CPK28 – Calcium-dependent protein kinase 28 in Arabidopsis thaliana

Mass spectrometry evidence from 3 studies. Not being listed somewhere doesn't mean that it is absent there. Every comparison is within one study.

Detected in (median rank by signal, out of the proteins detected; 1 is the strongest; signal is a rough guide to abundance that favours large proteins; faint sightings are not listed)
  seedling | no. 3200 of 5800 (1 study)

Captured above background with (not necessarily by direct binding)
  CASP1-TurboID vs cytosolic TurboID, in streptavidin pull-downs from roots of Arabidopsis thaliana seedlings fed biotin: quantified only in CASP1-TurboID (n=3)

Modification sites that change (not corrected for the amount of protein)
  S507 and/or S509 phosphorylation (Q9FKW4): phosphite vs phosphate-starved, in Arabidopsis thaliana suspension cell cultures: 3.3x higher (n=3)
  S510 phosphorylation (Q9FKW4): phosphite vs phosphate-starved, in Arabidopsis thaliana suspension cell cultures: 3.6x higher (n=3)
  S515 phosphorylation (Q9FKW4): phosphite vs phosphate-starved, in Arabidopsis thaliana suspension cell cultures: 5.4x higher (n=3)